## KHDRBS1 (KH RNA binding domain containing, signal transduction associated 1), Sus scrofa

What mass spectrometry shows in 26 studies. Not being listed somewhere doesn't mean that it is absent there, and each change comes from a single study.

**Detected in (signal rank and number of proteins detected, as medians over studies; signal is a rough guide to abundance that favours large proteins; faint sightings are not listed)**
- pancreatic ductal organoids; rank 390 of 8300 (1 study)
- jejunum; rank 360 of 3500 (1 study)
- endometrium; rank 510 of 5100 (1 study)
- distal colon; rank 470 of 3200 (1 study)
- lung; rank 450 of 2800 (2 studies, 78 to 820)
- pancreas; rank 690 of 6500 (2 studies, 590 to 800)
- cecum; rank 520 of 3500 (1 study)
- ileum; rank 520 of 3300 (1 study)
- proximal colon; rank 540 of 3500 (1 study)
- peripheral blood mononuclear cells; rank 490 of 2800 (1 study)
- duodenum; rank 580 of 3500 (1 study)
- pituitary gland; rank 810 of 6400 (1 study)
- liver; rank 760 of 5600 (1 study)
- right ventricle; rank 750 of 5000 (1 study)
- right atrium; rank 770 of 5200 (1 study)
- left atrium; rank 780 of 5200 (1 study)
- granulosa cells; rank 670 of 3700 (2 studies, 480 to 850)
- breast; rank 520 of 2200 (1 study)
- left ventricle; rank 800 of 5000 (1 study)
- lung; rank 740 of 4200 (2 studies, 580 to 910)
- stomach pylorus; rank 770 of 3000 (1 study)
- lung lower lobe; rank 820 of 3200 (1 study)
- airway leukocytes; rank 760 of 2400 (1 study)
- longissimus dorsi muscle; rank 1200 of 5100 (1 study)
- lung upper lobe; rank 880 of 2900 (1 study)
- anterior pituitary cells; rank 1400 of 6400 (1 study)
- jejunum (Sus scrofa domesticus with Porcine epidemic diarrhea virus); rank 610 of 1300 (1 study)
- IPEC-J2 cells (Sus scrofa with Salmonella enterica); rank 800 of 2100 (1 study)
- IPEC-J2 cells; rank 800 of 2000 (1 study)
- glomerulus; rank 710 of 1400 (1 study)
- stomach fundus; rank 970 of 2400 (1 study)
- jejunum; rank 790 of 1300 (1 study)
- kidney; rank 1300 of 3300 (1 study)
- skeletal muscle; rank 1600 of 3000 (1 study)
- cerebral cortex; rank 2200 of 4600 (1 study)
- heart; rank 1600 of 2400 (1 study)
- caudate nucleus; rank 2400 of 5100 (1 study)

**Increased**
- Duchenne muscular dystrophy model (DMD exon 52 deletion) vs wild type [skeletal muscle (tibialis cranialis) of 3.5-month-old pigs]: 1.7× (n=3)

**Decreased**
- 6 months vs 0 months old, large-body Lijiang pigs [longissimus dorsi muscle of large-body Lijiang pigs]: 2.2× (n=3)